BLOC1S5 Biogenesis of lysosome-related organelles complex 1 subunit 5 in Homo sapiens

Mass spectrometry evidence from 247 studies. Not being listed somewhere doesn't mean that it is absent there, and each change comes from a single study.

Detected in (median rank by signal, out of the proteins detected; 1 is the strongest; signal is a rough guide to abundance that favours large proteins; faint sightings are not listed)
- pelvis bone marrow [#1200 of 5500 (1 study)]
- vertebra bone marrow [#1400 of 5400 (1 study)]
- ABC-1 cells [#1300 of 3300 (1 study)]
- neutrophils [#1500 of 3800 (2 studies, 980 to 2000)]
- ovarian tumor [#2300 of 8900 (1 study)]
- microglia [#2200 of 7200 (1 study)]
- mobilized peripheral blood CD34+ cells [#2400 of 8300 (1 study)]
- vertebra [#2200 of 5700 (1 study)]
- RERF-LC-KJ cells [#1700 of 3300 (1 study)]
- leukemic stem/progenitor cells [#2700 of 7800 (1 study)]
- pelvis [#2200 of 5400 (1 study)]
- aortic smooth muscle cells [#2200 of 5300 (1 study)]
- trophectoderm-like cells [#2900 of 8600 (1 study)]
- CD34+ hematopoietic stem/progenitor cells [#2600 of 7000 (1 study)]
- MD55A3 cells [#2800 of 7700 (1 study)]
- skull bone marrow [#2100 of 4300 (1 study)]
- coronary artery smooth muscle cells [#1900 of 3400 (1 study)]
- BeWo b30 cells [#2100 of 4000 (1 study)]
- H460 cells [#2800 of 6500 (1 study)]
- LM2 cells [#3000 of 7400 (1 study)]
- colon [#2400 of 4800 (1 study)]
- skull [#2600 of 5100 (1 study)]
- NCI-H2030 cells [#3200 of 7900 (1 study)]
- A431 cells [#3300 of 7900 (1 study)]
- mesenchymal stem cells [#3200 of 7500 (1 study)]
- SK-MEL-147 cells [#3300 of 8000 (1 study)]
- articular chondrocytes [#3200 of 7200 (1 study)]
- NCI-H1975 cells [#3300 of 7900 (1 study)]
- JeKo-1 cells [#2800 of 5500 (1 study)]
- pancreatic cancer cell lines [#2200 of 3500 (1 study)]
- adrenal gland [#3100 of 6900 (2 studies, 3100 to 3200)]
- iPSC-derived microglia [#3100 of 6700 (2 studies, 3000 to 3200)]
- H1299 cells [#3300 of 7500 (2 studies, 2500 to 4100)]
- LS180 cells [#4000 of 11000 (1 study)]
- peripheral blood mononuclear cells [#3100 of 6500 (2 studies, 2000 to 4200)]
- LPS141 cells [#3500 of 8200 (1 study)]
- HMy2.C1R cells [#3400 of 7700 (1 study)]
- SaOS-2 cells [#2900 of 5400 (2 studies, 2600 to 3200)]
- pancreatic neuroendocrine neoplasm [#3300 of 7000 (1 study)]
- MDA-MB-468 cells [#4200 of 11000 (1 study)]
- EOL-1 cells [#3100 of 5900 (1 study)]
- iPSC-derived retinal pigment epithelium [#3500 of 7600 (1 study)]
- KCNR cells [#3800 of 8700 (1 study)]
- iPSC-derived myoblasts [#3100 of 5700 (1 study)]
- anterior lens capsule [#3100 of 5500 (1 study)]
- Ramos cells [#3400 of 6700 (2 studies, 2400 to 4400)]
- bone marrow plasma cells [#3200 of 5900 (1 study)]
- monocytes [#2600 of 3900 (1 study)]
- SK-MEL-2 cells [#3800 of 8000 (1 study)]
- MAST109 cells [#4000 of 8700 (1 study)]
- mesangial cells [#3500 of 6800 (1 study)]
- OCI-AML3 cells [#3100 of 5200 (2 studies, 2600 to 3600)]
- KMS-34 cells [#2900 of 4700 (1 study)]
- melanoma [#3700 of 7400 (2 studies, 2700 to 4700)]
- telencephalic organoids [#3300 of 5900 (1 study)]
- RPMI 8226 cells [#3000 of 4900 (1 study)]
- double-positive cells [#3300 of 5800 (1 study)]
- K562 cells [#3600 of 6900 (13 studies, middle half 3100 to 4000)]
- Merkel cell carcinoma xenograft tumor (Homo sapiens with Mus musculus) [#4600 of 11000 (1 study)]
- monocyte-derived macrophages [#3400 of 5700 (2 studies, 3100 to 3600)]
- naive T cells [#3300 of 5400 (1 study)]
- Mono-Mac-6 cells [#3400 of 6000 (1 study)]
- MV4-11 cells [#3700 of 7000 (4 studies, 2800 to 5700)]
- PL-21 cells [#3400 of 5700 (1 study)]
- lymphoma cell lines [#4300 of 9100 (1 study)]
- pericytes (Homo sapiens with Severe acute respiratory syndrome coronavirus 2) [#3600 of 6500 (1 study)]
- MM6 cells [#3500 of 5900 (1 study)]
- Jurkat cells [#3900 of 7500 (9 studies, middle half 3200 to 4300)]
- SUM159PT cells [#3600 of 6400 (1 study)]
- U937 cells [#3300 of 5400 (4 studies, 2100 to 3900)]
- Hep3B2.1-7 cells [#3700 of 6600 (1 study)]
- MCF-7 cells [#4000 of 7800 (7 studies, 3400 to 5900)]
- head and neck squamous cell carcinoma tumor [#4400 of 9200 (1 study)]
- iPSC-derived macrophages [#3300 of 5300 (1 study)]
- AMO-1 cells [#3300 of 5300 (1 study)]
- cancer cell lines [#3900 of 7300 (1 study)]
- luminal progenitor cells [#3500 of 5800 (1 study)]
- iPSC-derived neuronal cells [#4000 of 7600 (1 study)]
- Kasumi-1 cells [#3300 of 5200 (2 studies, 2700 to 4000)]
- bronchial epithelial cells [#3400 of 5500 (1 study)]
- kidney [#3700 of 6400 (1 study)]
- bronchial epithelial cells (Homo sapiens with Severe acute respiratory syndrome-related coronavirus) [#3400 of 5400 (1 study)]
- Mast97 cells [#4300 of 8700 (1 study)]
- cortical organoids [#3300 of 4900 (1 study)]
- RS4;11 cells [#3600 of 5800 (1 study)]
- cerebral organoids [#4100 of 7800 (1 study)]
- pericytes (Homo sapiens with Human immunodeficiency virus 1 with Severe acute respiratory syndrome coronavirus 2) [#3800 of 6500 (1 study)]
- memory T cells [#3500 of 5500 (1 study)]
- TEX cells [#3900 of 6800 (1 study)]
- AML cells [#3700 of 6000 (3 studies, 3600 to 4300)]
- SNU-423 cells [#3900 of 6600 (1 study)]
- SNU-C5 cells [#4200 of 8000 (1 study)]
- neurons [#3600 of 5800 (1 study)]
- bronchial epithelial cells (Homo sapiens with Severe acute respiratory syndrome coronavirus 2) [#3500 of 5400 (1 study)]
- synovial membrane [#4000 of 7000 (1 study)]
- valve interstitial cells [#4200 of 7600 (1 study)]
- OV81.2 cells [#4100 of 7200 (1 study)]
- SNU-C5 cells (Homo sapiens with Escherichia coli) [#4600 of 9100 (1 study)]
- U1 cells (Homo sapiens with Human immunodeficiency virus 1) [#3900 of 6400 (1 study)]
- HCT116 cells [#4300 of 7800 (5 studies, 4100 to 6400)]
- induced hepatocytes [#3700 of 5900 (1 study)]
- SET-2 cells [#3800 of 5900 (1 study)]
- dermal fibroblasts [#3500 of 5000 (3 studies, 2700 to 3500)]
- lentoid bodies [#4600 of 8700 (1 study)]
- MDA-MB-231 cells [#4500 of 8500 (6 studies, 3400 to 5700)]
- KG-1 cells [#3800 of 6000 (1 study)]
- SK-N-BE(2) cells [#4300 of 7600 (1 study)]
- iPSC-derived cardiomyocytes [#4500 of 8500 (2 studies, 2200 to 6900)]
- PLB-985 cells [#3800 of 5900 (1 study)]
- patient-derived tumoroids [#4000 of 6600 (1 study)]
- HEK293 Flp-In cells [#4600 of 8400 (1 study)]
- NALM-6 cells [#4500 of 8100 (1 study)]
- A375 cells [#4500 of 8100 (3 studies, 2500 to 5700)]
- hESC-derived organoids [#4200 of 7200 (1 study)]
- GP2d cells [#4100 of 6700 (1 study)]
- UT-7 cells [#3900 of 5900 (1 study)]
- prostate cancer cells [#4900 of 9600 (1 study)]
- H441 cells [#4400 of 7700 (2 studies, 4300 to 4600)]
- BLM cells [#4400 of 7700 (1 study)]
- A2780 cells [#4300 of 7300 (1 study)]
- kidney tubular epithelial cells [#4900 of 9200 (1 study)]
- ME-1 cells [#3800 of 5800 (1 study)]
- renal proximal tubular epithelial cells (Homo sapiens with BK polyomavirus) [#4100 of 6400 (1 study)]
- pericytes [#4100 of 6500 (1 study)]
- MCF7 and T47D cells [#4400 of 7400 (1 study)]
- SD-1 cells [#3900 of 5700 (1 study)]
- MRC-5 cells [#3900 of 5900 (1 study)]
- HEL92.1.7 cells [#3900 of 5800 (1 study)]
- Panc-1 cells [#4200 of 6800 (4 studies, 3000 to 4700)]
- SKM-1 cells [#4000 of 6000 (1 study)]
- MM.1S cells [#4300 of 6900 (4 studies, 3200 to 5300)]
- RC-K8 cells [#4600 of 7800 (1 study)]
- kidney cortex [#4100 of 6200 (1 study)]
- fibroblasts [#4000 of 6000 (2 studies, 2900 to 5100)]
- liver spheroids [#4000 of 5900 (1 study)]
- Ewing sarcoma cells [#4400 of 7300 (1 study)]
- KG-1a cells [#4000 of 6000 (1 study)]
- T-ALL cells [#4500 of 7500 (1 study)]
- OCI-Ly1 cells [#4700 of 7900 (1 study)]
- HEK293 cells [#4400 of 7200 (16 studies, middle half 3800 to 4900)]
- ML-2 cells [#4000 of 5800 (1 study)]
- RCC4 cells [#4200 of 6300 (1 study)]
- Flp-In 293 cells [#4600 of 7700 (1 study)]
- HL-60 cells [#4000 of 5700 (1 study)]
- THP-1 cells [#4200 of 6400 (3 studies, 3500 to 4700)]
- MRC-5 cells (Homo sapiens with Simian adenovirus Y25 with Severe acute respiratory syndrome coronavirus 2) [#4100 of 5900 (1 study)]
- renal proximal tubular epithelial cells [#4300 of 6400 (1 study)]
- SKOV3-IP1 cells [#4200 of 6300 (1 study)]
- SW620 cells [#4600 of 7300 (2 studies, 4300 to 4800)]
- MOLM-13 cells [#4700 of 7600 (2 studies, 3800 to 5500)]
- Huh7 cells [#4800 of 8200 (3 studies, 4000 to 6400)]
- choroid plexus organoids [#4300 of 6300 (1 study)]
- prostate cancer organoids [#4500 of 7100 (1 study)]
- OCI-AML2 cells [#4200 of 6100 (1 study)]
- OPM-2 cells [#4900 of 8100 (1 study)]
- HepG2 cells [#4900 of 8200 (5 studies, 4500 to 5900)]
- colorectal cancer organoids [#4300 of 6300 (2 studies)]
- MOLT-4 cells [#4300 of 6100 (1 study)]
- T-REx-293 cells [#5200 of 8900 (1 study)]
- neural progenitor cells [#4700 of 7300 (3 studies, 2900 to 4800)]
- colon organoids [#4700 of 7500 (1 study)]
- foreskin fibroblasts [#4700 of 7200 (1 study)]
- ARPE-19 cells [#5000 of 8300 (1 study)]
- A549 cells [#5000 of 8000 (5 studies, 3500 to 5800)]
- SW480 cells [#5000 of 8200 (4 studies, 4400 to 6100)]
- embryoid bodies [#5300 of 8900 (1 study)]
- MEG-01 cells [#4800 of 7400 (1 study)]
- IMR-90 cells [#5300 of 8800 (1 study)]
- DLD-1 cells [#5400 of 9300 (2 studies, 4900 to 6000)]
- TT cells [#5100 of 8100 (1 study)]
- HAP1 cells [#4900 of 7400 (4 studies, 3400 to 5500)]
- 1BR3-hTERT cells [#4900 of 7400 (1 study)]
- induced pluripotent stem cells [#5100 of 8000 (4 studies, 3000 to 6000)]
- EBC-1 cells [#4800 of 7100 (1 study)]
- QBI-293 cells [#4800 of 7000 (1 study)]
- HT-29 cells [#5300 of 8600 (2 studies, 5200 to 5400)]
- SK-MEL-28 cells [#6000 of 11000 (1 study)]
- DAOY cells [#4800 of 7000 (1 study)]
- U-87 MG cells [#5100 of 7900 (2 studies, 4800 to 5500)]
- GAMG cells [#5000 of 7400 (1 study)]
- GSC456 glioblastoma stem cells [#4900 of 7000 (1 study)]
- colorectal tumor [#5800 of 10000 (1 study)]
- embryonic stem cells [#5500 of 8900 (3 studies, 4200 to 6600)]
- KBM-7 cells [#5100 of 7500 (1 study)]
- SW1463 cells [#5500 of 8600 (1 study)]
- PC-3 cells [#5400 of 8300 (2 studies, 5100 to 5600)]
- LP-1 cells [#5300 of 8100 (1 study)]
- BT-474 cells [#5300 of 8000 (2 studies, 4300 to 6300)]
- fibroblasts (Homo sapiens with Murine respirovirus) [#5100 of 7300 (1 study)]
- HT-1080 cells [#5600 of 8900 (1 study)]
- RKO cells [#5100 of 7300 (1 study)]
- U2OS cells [#5600 of 8700 (3 studies, 3600 to 6800)]
- medulloblastoma [#5500 of 8200 (1 study)]
- SEM cells [#5500 of 8100 (1 study)]
- medulloblastoma tumor [#5600 of 8300 (1 study)]
- PSN1 cells [#5800 of 8900 (1 study)]
- NCI-H660 cells [#6000 of 9500 (1 study)]
- SH-SY5Y cells [#5800 of 8700 (3 studies, 4400 to 6000)]
- NCI-H929 cells [#5800 of 8500 (1 study)]
- kidney endothelial cells [#5900 of 8500 (1 study)]
- aortic endothelial cells [#5900 of 8600 (1 study)]
- HUVEC [#5900 of 8500 (1 study)]
- 1321N1 cells [#7400 of 11000 (1 study)]

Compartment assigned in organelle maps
- nucleus [U2OS cells]
- cytosol, including cytoskeleton [NCI-H322 cells]
- cytosol [SGBS preadipocytes]

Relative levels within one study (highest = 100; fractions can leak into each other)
- haematopoietic and lymphoid cancer cell lines 100, large intestine cancer cell lines 58, stomach cancer cell lines 49, autonomic ganglia cancer cell lines 49, down to thyroid cancer cells 26
- LCC2 cells 100, MCF7 cells 92, HCC1187 cells 79, HCC1954 cells 70, down to BT-549 cells 52
- T47D cells 100, HCC1419 cells 76, MCF7 cells 70, SUM149PT cells 64, down to HCC1143 cells 43
- MM1 cells 100, EOL-1 cells 96, Mono-Mac-6 cells 76, MM6 cells 76, down to NB4 cells 38
- SK-MEL-1 cells 100, SH-4 cells 70, G-361 cells 51, A375 cells 50, down to RPMI-7951 cells 39
- COG-LL-394h cells 100, COG-LL-355h cells 93, MHH-CALL-4 cells 73, COG-LL-402h cells 71, down to 697 cells 43
- Hep3B cells 100, SNU-387 cells 84, PH5CH hepatocytes 77, HLE cells 76, down to HuH-6 cells 31
- K562 cells 100, MCF7 cells 72, Jurkat cells 71, A431 cells 49, down to BLM cells 23
- Hep3B cells 100, SNU-387 cells 83, PH5CH-LTm cells 83, PH5CH cells 77, down to Huh-6 cells 31

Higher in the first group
- 22Rv1 prostate cancer cells vs benign RWPE-1 cells, both in MEM, in human 22Rv1 prostate cancer cells vs human RWPE-1 benign prostate epithelial cells: 1.5x (n=3)
- 24 h after induction vs uninduced, both DMSO vehicle, in chromatin fraction of human BLaER1 cells: 1.7x (n=3)
- Torin vs DMSO, in cultured human cells (FamC set): 1.4x (n=4)
- embryoid bodies vs iPSCs, in embryoid bodies differentiated from human hi12 iPSCs vs human hi12 induced pluripotent stem cells: 1.5x (n=3)
- embryoid body differentiation vs undifferentiated stem cells, in embryoid bodies differentiated from human H9 embryonic stem cells vs human H9 embryonic stem cells: 1.4x (n=3)
- CB093 (24 h) vs DMSO, in human HCT-116 colon cancer cells: 1.7x (n=4)
- doxycycline-induced SPG7 E409Q vs uninduced (DMSO), in human HEK cells with inducible His-tagged SPG7: 1.5x (n=5)
- HBO1 overexpression vs empty vector, in human HEK293T cells: quantified only in HBO1 overexpression (n=3)
- induced hepatocytes vs iPSCs, both control, in induced hepatocytes differentiated from human iPSCs in culture vs human induced pluripotent stem cells: 1.6x (n=5)
- day 17 of differentiation vs day 0, in human induced pluripotent stem cells differentiated into keratinocytes in culture: 2.1x (n=5)
- classical Hodgkin lymphoma cells vs germinal centre B cells, in laser-microdissected cells from FFPE lymph node tissue of a patient with composite lymphoma: 2x (n=4, technical repeats)
- hydroxychloroquine vs water control, in human MIA PaCa-2 pancreatic cancer cells: quantified only in HCQ (n=3)
- PC3 prostate cancer cells vs benign RWPE-1 cells, both in MEM, in human PC3 prostate cancer cells vs human RWPE-1 benign prostate epithelial cells: 1.7x (n=3)
- 10 µM TBBPA vs DMSO (8 days), in in vitro differentiated human SGBS adipocytes: 1.5x (n=4)
- 10 µM TBBPS vs DMSO (8 days), in in vitro differentiated human SGBS adipocytes: 1.6x (n=4)
- differentiation for 10 days vs undifferentiated, wild type, in human SH-SY5Y neuroblastoma cells: 1.6x (n=3)
- reconditioning with whole blood vs decellularized, in tissue-engineered human veins: 2.1x (n=15)

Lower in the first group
- EBV infection (2 days) vs uninfected, in primary B cells isolated from human peripheral blood and cultured: 1.5x (n=3)
- EBV infection (4 days) vs uninfected, in primary B cells isolated from human peripheral blood and cultured: 2.2x (n=3)
- EBV infection (7 days) vs uninfected, in primary B cells isolated from human peripheral blood and cultured: 2.2x (n=3)
- EBV infection (14 days) vs uninfected, in primary B cells isolated from human peripheral blood and cultured: 2.2x (n=3)
- EBV infection (28 days) vs uninfected, in primary B cells isolated from human peripheral blood and cultured: 2.2x (n=3)
- ancestral SARS-CoV-2 (7 days) vs not infected, in human Calu-3 lung adenocarcinoma cells: 1.4x (n=3)
- alpha variant SARS-CoV-2 (7 days) vs not infected, in human Calu-3 lung adenocarcinoma cells: 1.4x (n=3)
- Torin plus ATR inhibitor vs Torin alone, in cultured human cells (FamC set): 1.3x (n=4)
- TGFB1 (10 ng/mL, 48 h) vs untreated, in human HCCLM3 hepatocellular carcinoma cells: quantified only in untreated (n=3)
- BRG1 knockout after 8 months vs early time point, in human HCT116 colorectal cancer cells: 1.4x (n=2)
- MG132 vs DMSO in complete medium, in human HEK293T cells: 1.9x (n=4)
- MLN4924 vs DMSO in complete medium, in human HEK293T cells: 1.7x (n=4)
- MG132 vs DMSO in cysteine-free medium, in human HEK293T cells: 2x (n=4)
- iPSC 201B7 vs parental dermal fibroblasts, in human induced pluripotent stem cells 201B7 vs human dermal fibroblasts HDF1388 in culture: 2.7x (n=3)
- day 60 vs day 5 of maturation, cTnC D65A mutant, in human iPSC-derived cardiomyocytes: 4.5x (n=3)
- passage 0 vs day 17 of differentiation, in human induced pluripotent stem cells differentiated into keratinocytes in culture: 1.7x (n=5)
- chronic BRAF-inhibitor resistant vs parental, both DMSO-treated, in human K029A melanoma cells: 1.7x (n=3)
- MALAT1 knockdown vs negative control, in human LM3 hepatocellular carcinoma cells: quantified only in control (n=3)
- co-culture with neural progenitor cells vs spheroids alone, in human MCF-7 breast cancer cells FACS-sorted from 3D spheroids: 2.6x (n=4)
- day 18 vs day 0 of neuronal induction, 3D culture, in human ReNcell neural stem cells differentiated into neurons: 1.3x (n=2)
- Pladienolide B (1.5 nM, 48 h) vs untreated, in human SW620 colorectal adenocarcinoma cells: 1.3x (n=3)
- TBXT-inhibiting DARPin D4 vs control DARPin E3_5, both with non-targeting sgRNA, in human UM-Chor1 chordoma cells expressing Cas9: 1.6x (n=3)

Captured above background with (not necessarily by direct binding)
- CLN3-HA pull-down in complete medium vs control pull-down, in anti-HA immunoprecipitates from human ARPE19 cells with doxycycline-inducible CLN3-HA: quantified only in CLN3 basal (n=3)
- CLN3-HA pull-down under starvation vs control pull-down, in anti-HA immunoprecipitates from human ARPE19 cells with doxycycline-inducible CLN3-HA: quantified only in CLN3 starved (n=3)
- wild-type ZFP36L1-APEX2 pull-down vs GFP-APEX2 control, in streptavidin pull-downs of APEX2-labelled proteins from human HEK293T cells expressing APEX2 fusion constructs: 2.1x (n=3)

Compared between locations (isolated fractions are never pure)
- late vs early endosomes, infected without amphotericin B, in Homo sapiens A549 cells: 1.7x higher (n=3)
- primary adipocytes vs stromal vascular fraction, in Homo sapiens: 2.5x lower (n=7)
- nucleus vs cytosol, resting cells, in Homo sapiens CD4+ T cells: 3.1x lower (n=3)
- membrane/organelle fraction vs cytosol, resting cells, in Homo sapiens CD4+ T cells: 1.7x lower (n=3)
- HepG2 cells vs PH5CH hepatocytes, in Homo sapiens: 1.6x lower (n=3)
- hSYN1::dTomato+ neurons vs SOX2::EGFP+ progenitors at day 60, in Homo sapiens: 1.3x lower (n=3)
- whole adipose tissue vs stromal vascular fraction, in Homo sapiens: 1.6x lower (n=7)

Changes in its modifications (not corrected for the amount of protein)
- S103 phosphorylation (Q8TDH9): cisplatin for 24 h vs untreated, V5 control cells, in human OVCAR5 ovarian cancer cells: 2.5x lower (n=4)
- S103 phosphorylation (Q8TDH9): cisplatin for 24 h vs untreated, V5-CT45 cells, in human OVCAR5 ovarian cancer cells: 4.3x lower (n=4)
- S103 phosphorylation (Q8TDH9): kinase-dead DYRK1A(K188R)-SFB vs wild-type DYRK1A-SFB overexpression, in human RPE-1 retinal pigment epithelial cells: 1.9x higher (n=4)
- S25 phosphorylation (Q8TDH9): prostaglandin E2 vs untreated, in human primary CD8+ T cells: 3x higher (n=5)
- S25 phosphorylation (Q8TDH9): glucagon vs vehicle, in human hepatocellular carcinoma cells, phosphopeptide-enriched: 5.9x higher (n=4)